Title: EXOC8 (Exocyst complex component 8), Homo sapiens [Q8IYI6] (entries 1 to 222 of 668)

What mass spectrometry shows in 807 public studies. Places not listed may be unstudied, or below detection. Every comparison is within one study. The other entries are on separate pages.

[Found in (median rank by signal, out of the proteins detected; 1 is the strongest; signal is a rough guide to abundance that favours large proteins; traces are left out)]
* osteoblasts [#750 of 7100 (1 study)]
* MRC-5 cells (Homo sapiens with Simian adenovirus Y25 with Severe acute respiratory syndrome coronavirus 2) [#740 of 5900 (1 study)]
* fibroblasts (Homo sapiens with Murine respirovirus) [#850 of 7300 (1 study)]
* MEL202 R625G-DEG cells [#900 of 7900 (1 study)]
* CA1 region of hippocampus [#840 of 5300 (1 study)]
* iPSC-derived neural cells [#1100 of 8300 (1 study)]
* valve interstitial cells [#1100 of 7600 (1 study)]
* prefrontal cortex [#1200 of 8500 (1 study)]
* entorhinal cortex [#900 of 4800 (1 study)]
* iPSC-derived midbrain progenitor cells [#1100 of 6700 (1 study)]
* adipose tissue mast cells [#720 of 3000 (1 study)]
* perirhinal cortex [#930 of 4900 (1 study)]
* giant cell tumor of bone cells [#1100 of 7000 (1 study)]
* urothelial cells (Homo sapiens with BK polyomavirus) [#1200 of 7500 (1 study)]
* HFFF-TERT fibroblasts (Homo sapiens with human cytomegalovirus) [#1000 of 5800 (1 study)]
* NCI-H1568 cells [#1200 of 7200 (1 study)]
* kidney tubular epithelial cells [#1400 of 9200 (1 study)]
* TEX cells [#1200 of 6800 (1 study)]
* urothelial cells [#1200 of 7500 (1 study)]
* skin mast cells [#780 of 2900 (1 study)]
* mesangial cells [#1200 of 6800 (1 study)]
* iPSC-derived neuronal cells [#1300 of 7600 (1 study)]
* osteosarcoma cells [#1200 of 7100 (1 study)]
* synovial membrane [#1200 of 7000 (1 study)]
* foreskin fibroblasts [#1300 of 7200 (1 study)]
* renal proximal tubular epithelial cells [#1300 of 7500 (1 study)]
* ovarian clear cell carcinoma cells [#1200 of 6100 (1 study)]
* pancreatic neuroendocrine neoplasm [#1300 of 7000 (1 study)]
* renal proximal tubular epithelial cells (Homo sapiens with BK polyomavirus) [#1300 of 7500 (1 study)]
* MDA-MB-231-LM2 cells [#1200 of 5600 (1 study)]
* placenta barrier model [#1300 of 7000 (1 study)]
* NCI-H929 cells [#1500 of 8500 (1 study)]
* cervical squamous cell carcinoma cells [#1300 of 6300 (1 study)]
* MCF7 and T47D cells [#1400 of 7400 (1 study)]
* iPSC-derived dopaminergic neurons [#1500 of 8800 (1 study)]
* white matter [#1400 of 6900 (1 study)]
* RC-K8 cells [#1500 of 7800 (1 study)]
* ABC-1 cells [#980 of 3300 (1 study)]
* Panc 10.05 cells [#1300 of 5500 (1 study)]
* A549 cells (Homo sapiens with Simian adenovirus Y25 with Severe acute respiratory syndrome coronavirus 2) [#1400 of 6400 (1 study)]
* fibroblasts [#1500 of 7300 (3 studies, 840 to 3000)]
* pleura [#1300 of 5500 (1 study)]
* LM2 cells [#1500 of 7400 (1 study)]
* TIG-3 cells [#1500 of 6700 (1 study)]
* GSC456 glioblastoma stem cells [#1600 of 7000 (1 study)]
* organotypic epidermis [#1600 of 6700 (1 study)]
* LNCaP AI cells [#1600 of 6700 (1 study)]
* kidney tubulointerstitium [#1600 of 6800 (1 study)]
* HCT-15 cells [#1500 of 5400 (1 study)]
* Ishikawa cells [#1600 of 6800 (1 study)]
* pancreatic tumor [#1800 of 8200 (2 studies, 1700 to 1900)]
* HFFF2 cells [#1600 of 6700 (1 study)]
* MD55A3 cells [#1800 of 7700 (1 study)]
* LGG275 astrocytoma cells [#1500 of 5300 (1 study)]
* dermal lymphatic endothelial cells [#1400 of 4600 (1 study)]
* TT cells [#1800 of 8100 (1 study)]
* skin-derived mast cells [#1300 of 4100 (1 study)]
* 1BR3-hTERT cells [#1800 of 7400 (1 study)]
* MDA-MB-468 cells [#1700 of 6200 (4 studies, 1100 to 2500)]
* fibroblasts (Homo sapiens with human cytomegalovirus) [#1700 of 6600 (1 study)]
* D283 Med cells [#2100 of 9600 (1 study)]
* A549-hACE2 cells [#1800 of 6700 (1 study)]
* A549-hACE2 cells (Homo sapiens with Severe acute respiratory syndrome coronavirus 2) [#1800 of 6700 (1 study)]
* NALM-6 cells [#2000 of 8100 (1 study)]
* T-ALL cells [#1900 of 7500 (1 study)]
* cultured breast cell line [#1800 of 6900 (1 study)]
* HPAC cells [#1700 of 6100 (1 study)]
* mesenchymal stem cells [#1800 of 6900 (2 studies, 1200 to 2400)]
* SNU-C5 cells (Homo sapiens with Escherichia coli) [#2100 of 9100 (1 study)]
* JJN-3 cells [#2000 of 8400 (1 study)]
* podocytes [#1200 of 2900 (1 study)]
* iPSC-derived cardioids [#1500 of 4600 (1 study)]
* ARPE-19 cells [#1800 of 6600 (2 studies, 1100 to 2500)]
* BT-20 cells [#2000 of 8100 (1 study)]
* cancer-associated fibroblasts [#1900 of 6700 (2 studies, 1400 to 2300)]
* MRC-5 cells [#1600 of 4700 (2 studies, 700 to 2500)]
* OCI-Ly1 cells [#2000 of 7900 (1 study)]
* Purkinje cells [#1300 of 3400 (1 study)]
* hippocampus [#1500 of 4200 (3 studies, 790 to 2400)]
* SNU-C5 cells [#2100 of 8000 (1 study)]
* tumor [#1900 of 6200 (1 study)]
* HMC3 cells [#2100 of 8200 (1 study)]
* LS180 cells [#2500 of 11000 (1 study)]
* SNU-423 cells [#1900 of 6600 (1 study)]
* iPSC-derived retinal pigment epithelium [#2100 of 7600 (1 study)]
* hTERT RPE-1 cells [#2000 of 7100 (3 studies, 830 to 2700)]
* RPE1 cells [#1600 of 4200 (2 studies, 1300 to 1800)]
* BJ fibroblasts [#1200 of 2500 (1 study)]
* medulloblastoma tumor [#2200 of 8300 (1 study)]
* HFFF2 cells (Homo sapiens with Human betaherpesvirus 5) [#2000 of 6800 (1 study)]
* glomeruli [#1400 of 3400 (2 studies, 430 to 2400)]
* midbrain organoids [#1600 of 4400 (2 studies, 1600 to 1700)]
* PSN1 cells [#2300 of 8900 (1 study)]
* iPSC-derived astrocytes (Homo sapiens with JC polyomavirus) [#2100 of 7600 (1 study)]
* prostate cancer organoids [#2100 of 7100 (1 study)]
* blood platelets [#1500 of 3700 (2 studies, 1100 to 1900)]
* dermal microvascular endothelial cells [#2000 of 6700 (2 studies, 790 to 3300)]
* MOLT-4 cells [#1900 of 5600 (2 studies, 1800 to 2000)]
* synovial fibroblasts [#1900 of 6000 (1 study)]
* blood outgrowth endothelial cells [#2300 of 8300 (1 study)]
* pericytes [#2000 of 6500 (1 study)]
* embryoid bodies [#2100 of 7200 (1 study)]
* THP-1 macrophages (Homo sapiens with Vaccinia virus) [#2100 of 7200 (1 study)]
* bone marrow mesenchymal stromal cells [#1900 of 5800 (1 study)]
* cardiac endothelial cells [#2300 of 8400 (1 study)]
* T24 cells [#1900 of 5700 (3 studies, 1100 to 2800)]
* ovarian tumor [#2200 of 7300 (3 studies, 1500 to 3900)]
* lymphoma cell lines [#2400 of 9100 (1 study)]
* Hep3B2.1-7 cells [#2100 of 6600 (1 study)]
* bone marrow mesenchymal stem cells [#1900 of 5500 (2 studies, 1000 to 2800)]
* differentiated neural progenitor cells [#2000 of 5900 (1 study)]
* iPSC-derived microglia [#2100 of 6700 (2 studies, 1400 to 2800)]
* cortical organoids [#1800 of 4900 (4 studies, 1300 to 2000)]
* A549 cells (Homo sapiens with Severe acute respiratory syndrome coronavirus 2) [#2000 of 6000 (2 studies, 1800 to 2200)]
* Huh7 cells (Homo sapiens with SARS coronavirus) [#2100 of 6500 (1 study)]
* KBM-7 cells [#2300 of 7500 (1 study)]
* KGN cells [#1800 of 4600 (2 studies, 1300 to 2200)]
* Caco-2 cells [#2200 of 6800 (3 studies, 1900 to 3400)]
* HEK293T cells (Homo sapiens with Severe acute respiratory syndrome coronavirus 2) [#1900 of 5200 (1 study)]
* gingival fibroblasts (Homo sapiens with Human alphaherpesvirus 1) [#1900 of 5200 (1 study)]
* UPMM3 cells [#1500 of 3200 (1 study)]
* lung [#1800 of 4600 (6 studies, 1300 to 2300)]
* A-498 cells [#2300 of 7400 (1 study)]
* CHME3 cells [#1600 of 3800 (1 study)]
* MAST109 cells [#2500 of 8700 (1 study)]
* testis [#2000 of 5700 (1 study)]
* Huh7 cells (Homo sapiens with MERS coronavirus) [#2200 of 6900 (1 study)]
* aortic endothelial cells [#2100 of 6100 (2 studies, 1600 to 2500)]
* kidney cortex [#2100 of 6200 (1 study)]
* endothelial cells [#1800 of 4300 (1 study)]
* limbal epithelial stem cells [#1700 of 4100 (1 study)]
* right atrium [#1900 of 5200 (2 studies, 1400 to 2400)]
* SK-BR-3 cells [#2000 of 5700 (2 studies, 1400 to 2600)]
* medulloblastoma [#2400 of 7700 (2 studies, 2100 to 2600)]
* heart left ventricle [#2200 of 6800 (2 studies, 1400 to 3000)]
* KCNR cells [#2500 of 8700 (1 study)]
* HaCaT cells (Homo sapiens with Human alphaherpesvirus 1) [#2100 of 5800 (1 study)]
* stem cell-derived cardiomyocyte aggregates [#1700 of 4000 (1 study)]
* low-grade serous ovarian cancer cells [#1600 of 3400 (1 study)]
* CD34+ hematopoietic stem/progenitor cells [#2300 of 7000 (1 study)]
* lung endothelial cells [#2500 of 8500 (1 study)]
* glioblastoma cells [#2300 of 6800 (4 studies, 1600 to 2600)]
* myotubes [#1900 of 4800 (1 study)]
* patient-derived tumoroids [#2200 of 6600 (1 study)]
* iPSC-derived midbrain dopaminergic neurons [#2300 of 6800 (2 studies, 1400 to 3100)]
* liver endothelial cells [#2500 of 8400 (1 study)]
* BT-549 cells [#2300 of 7000 (3 studies, 1400 to 3100)]
* myoblasts [#1600 of 3400 (1 study)]
* Hs 578T cells [#2100 of 5600 (2 studies, 1300 to 2800)]
* Mast97 cells [#2600 of 8700 (1 study)]
* endothelial colony forming cells [#2600 of 8300 (1 study)]
* myoblasts (Homo sapiens with Zika virus) [#1600 of 3300 (1 study)]
* BJ-5ta cells [#2200 of 6400 (1 study)]
* colorectal cancer organoids [#2200 of 6300 (2 studies, 1700 to 2700)]
* SK-MEL-28 cells [#2900 of 11000 (1 study)]
* lung microvascular endothelial cells [#1900 of 4600 (1 study)]
* NB1 cells [#2600 of 8300 (2 studies, 1900 to 3300)]
* Tig120 fibroblasts [#1700 of 3500 (1 study)]
* Flp-In 293 cells [#2500 of 7700 (1 study)]
* A549 cells (Homo sapiens with Influenza A virus) [#2600 of 8600 (3 studies, 2200 to 2700)]
* adrenal gland [#2400 of 6900 (2 studies, 2300 to 2400)]
* ovarian carcinoma [#1900 of 4400 (1 study)]
* skin organoid epidermis [#2400 of 7100 (1 study)]
* lentoid bodies [#2700 of 8700 (1 study)]
* neural stem cells [#2600 of 8400 (2 studies, 1200 to 4100)]
* RKO cells [#2400 of 7000 (5 studies, 820 to 2800)]
* intestinal epithelial cell monolayers [#2100 of 5500 (1 study)]
* HaCaT cells [#2600 of 8400 (3 studies, 2100 to 2900)]
* SW1990 cells [#2400 of 7000 (1 study)]
* Burkitt lymphoma tumor [#2000 of 4900 (1 study)]
* brain endothelial cells [#2700 of 8500 (1 study)]
* HFF-1 cells [#2500 of 7200 (2 studies, 2300 to 2700)]
* blood neutrophils [#1800 of 3900 (6 studies, 700 to 2700)]
* sperm [#2100 of 5000 (4 studies, 790 to 3400)]
* colon organoids [#2100 of 5400 (2 studies, 990 to 3300)]
* skin fibroblasts [#1900 of 4100 (7 studies, 1500 to 3100)]
* OVCAR-8 cells [#2300 of 6300 (2 studies, 1500 to 3200)]
* induced neurons [#2600 of 7600 (3 studies, 1200 to 3300)]
* HFFF-TERT fibroblasts (Homo sapiens with Human betaherpesvirus 5) [#2400 of 7000 (2 studies, 1700 to 3200)]
* trophoblast stem cells [#2100 of 5200 (2 studies, 1900 to 2300)]
* Flp-In T-REx 293 cells [#2700 of 8300 (1 study)]
* embryonic stem cells [#2500 of 7200 (5 studies, 1800 to 3500)]
* cerebral organoids [#2400 of 6800 (5 studies, 1100 to 3700)]
* cerebral cortex [#2200 of 5500 (4 studies, 2000 to 2300)]
* HLE-B3 cells [#2000 of 4600 (1 study)]
* SH-SY5Y cells [#2600 of 7500 (12 studies, middle half 2100 to 2800)]
* LS1034 cells [#2600 of 7900 (1 study)]
* pericytes (Homo sapiens with Severe acute respiratory syndrome coronavirus 2) [#2400 of 6500 (1 study)]
* SKOV3-IP1 cells [#2400 of 6300 (1 study)]
* telencephalic organoids [#2300 of 5900 (1 study)]
* SCaBER cells [#2200 of 5400 (1 study)]
* pericytes (Homo sapiens with Human immunodeficiency virus 1 with Severe acute respiratory syndrome coronavirus 2) [#2400 of 6500 (1 study)]
* bronchial epithelial cells (Homo sapiens with Severe acute respiratory syndrome-related coronavirus) [#2200 of 5400 (1 study)]
* KM12L4a cells [#2200 of 5600 (1 study)]
* kidney endothelial cells [#2800 of 8500 (1 study)]
* UPMM2 cells [#1600 of 3000 (1 study)]
* peripheral blood mononuclear cells [#2300 of 6100 (4 studies, 1500 to 3700)]
* brain [#2100 of 4900 (4 studies, 1700 to 2600)]
* HEK293 Flp-In cells [#2800 of 8400 (1 study)]
* high-grade glioma [#2100 of 4600 (1 study)]
* liver sinusoidal endothelial cells [#2500 of 6800 (1 study)]
* 293T cells (Homo sapiens with Severe acute respiratory syndrome coronavirus 2) [#2700 of 7600 (1 study)]
* K029A cells [#2500 of 6600 (1 study)]
* skeletal muscle myotubes [#1800 of 3400 (2 studies, 1400 to 2200)]
* enteroids [#2400 of 6300 (1 study)]
* 1321N1 cells [#3200 of 11000 (1 study)]
* circulating osteoprogenitor cells [#1600 of 2900 (1 study)]
* H441 cells [#2700 of 7700 (2 studies, 2300 to 3100)]
* U-87 MG cells [#2200 of 5200 (4 studies, 840 to 2900)]
* placenta [#1500 of 2500 (1 study)]
* ERα-CALUX cells [#2100 of 4700 (1 study)]
* 293T cells [#2700 of 7600 (1 study)]
* cancer cell lines [#2600 of 6900 (2 studies, 1500 to 3600)]
* QBI-293 cells [#2600 of 7000 (1 study)]
* left atrium [#2200 of 5300 (1 study)]
* left atrial appendage [#1400 of 2200 (1 study)]
* iPSC-derived neurons [#2600 of 6900 (5 studies, 970 to 3000)]
* retinal pigment epithelium [#2600 of 7100 (1 study)]
* SUM159PT cells [#2400 of 6000 (4 studies, 1300 to 3000)]
* anterior lens capsule [#2300 of 5500 (1 study)]
* hepatic stellate cells [#2500 of 6400 (1 study)]
* SCC13 cells [#2100 of 4400 (1 study)]